# Large neutral amino acids transporter small subunit 3 (Slc43a1), Mus musculus [Q8BSM7]

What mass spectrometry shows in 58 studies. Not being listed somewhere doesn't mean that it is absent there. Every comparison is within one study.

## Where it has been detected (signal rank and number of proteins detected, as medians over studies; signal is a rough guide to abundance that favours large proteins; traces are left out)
reticulocytes: no. 580 of 2000 (1 study)
bone marrow: no. 1600 of 6200 (3 studies, 1500 to 2300)
gonadal adipose tissue: no. 1800 of 6400 (1 study)
blood basophils: no. 1600 of 3700 (1 study)
aorta: no. 1800 of 4200 (2 studies, 1500 to 2000)
spleen: no. 2400 of 7800 (8 studies, middle half 1500 to 3700)
subcutaneous white adipose tissue: no. 2600 of 6100 (3 studies, 1700 to 2900)
adipose tissue: no. 2700 of 6500 (1 study)
pelvis: no. 2800 of 6100 (1 study)
femur: no. 2900 of 6200 (1 study)
epididymal white adipose tissue: no. 3100 of 6700 (2 studies, 2700 to 3500)
heart: no. 2700 of 4700 (4 studies, 430 to 3200)
blood progenitor cells: no. 3600 of 8300 (1 study)
lung: no. 3400 of 7000 (5 studies, 1100 to 4500)
forearm bone: no. 3300 of 6400 (1 study)
skeletal muscle: no. 3400 of 6200 (2 studies, 1900 to 4900)
brown adipose tissue: no. 3100 of 5200 (2 studies, 2800 to 3500)
blood myeloid cells: no. 3400 of 6000 (1 study)
sciatic nerve: no. 3900 of 7000 (3 studies, 3100 to 4600)
liver: no. 4000 of 6800 (17 studies, middle half 3300 to 4300)
visceral adipose tissue: no. 5400 of 8700 (1 study)
subcutaneous adipose tissue: no. 5400 of 8700 (1 study)
posterior presomitic mesoderm: no. 5100 of 7400 (1 study)
kidney: no. 6900 of 11000 (1 study)

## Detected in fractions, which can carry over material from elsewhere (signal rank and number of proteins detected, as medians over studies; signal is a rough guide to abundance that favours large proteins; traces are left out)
M1 myeloid leukemia cells, cell surface: no. 140 of 800 (1 study)
heart, mitochondria: no. 290 of 2000 (1 study)
spleen, integral membranes: no. 560 of 2200 (1 study)

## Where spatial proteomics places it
plasma membrane: E14TG2a cells

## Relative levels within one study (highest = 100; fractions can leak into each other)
spleen 100, bone marrow 91, subcutaneous white adipose tissue 90, gonadal adipose tissue 82, down to heart 32
sciatic nerve 100, paw skin 35, dorsal root ganglion 25

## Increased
TLR9 ligand added vs none, in wild-type B cells stimulated with anti-IgM and anti-CD40 — splenic CD23+ B cells from mice, purified and stimulated in vitro — 4x (n=4)
TLR9 ligand added vs none, in Rock1 knockout B cells stimulated with anti-IgM and anti-CD40 — splenic CD23+ B cells from mice, purified and stimulated in vitro — 4.1x (n=4)
IMT vs vehicle, both on a high-fat diet — liver tissue of adult male C57BL/6N mice on a high-fat diet — 1.8x (n=3)
p62 T352A knock-in vs p62 wild type, both with hepatocyte Atg7 knockout — cytoplasmic fraction of livers from 3-month-old C57BL/6 mice — 5.5x
treadmill exercise training vs sedentary, both on a high-fat diet — liver of mice — 1.8x (n=8)
14-week-old vs 4-week-old females — sciatic nerve of C57BL/6J mice — 2.2x (n=3)

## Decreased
obese vs lean mice, ultracentrifugation-isolated AdEVs — adipocyte-derived extracellular vesicles from epididymal white adipose tissue of male C57BL/6J mice, isolated by ultracentrifugation — quantified only in lean UC (n=4)
adenine-induced chronic kidney disease vs control diet, both vehicle-treated — tibial bone marrow of adult male C57BL/6JCrl mice — 1.6x (n=5)
heterozygous Chchd10 mutant knock-in vs wild type — heart tissue of mice — 1.5x (n=4)
hepatocyte Tsc1 knockout vs wild type — livers of adult female mice after 24 h fasting — 1.3x (n=4)
hepatocyte Tsc1 knockout with RagA GTP vs wild type — livers of adult female mice after 24 h fasting — 2.5x (n=4)
hepatocyte-specific Atg7 knockout vs control — cytoplasmic fraction of livers from 3-month-old C57BL/6 mice — 4.8x
high-fat diet vs normal chow diet — liver of mice — 2x (n=8)
4 weeks vs 1 week of age — spleen of C57BL/6J mice — 1.8x (n=10)

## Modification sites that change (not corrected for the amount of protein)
S267 phosphorylation (Q8BSM7): JAK2 V617F vs wild-type JAK2, both untreated — mouse Ba/F3 pro-B cells expressing JAK2 — 2.2x higher (n=4)
S267 phosphorylation (Q8BSM7): ruxolitinib and EPO vs EPO alone, wild-type JAK2 — mouse Ba/F3 pro-B cells expressing JAK2 — 1.9x higher (n=4)
S267 phosphorylation (Q8BSM7): quizartinib (24 h) vs untreated — mouse Ba/F3 cells expressing FLT3-ITD with the insertion in the juxtamembrane domain — 1.9x higher (n=4)
S277 phosphorylation (Q8BSM7): Ybx1 shRNA knockdown vs non-targeting shRNA — mouse Ba/F3 pro-B cells expressing JAK2 V617F — 1.5x higher (n=4)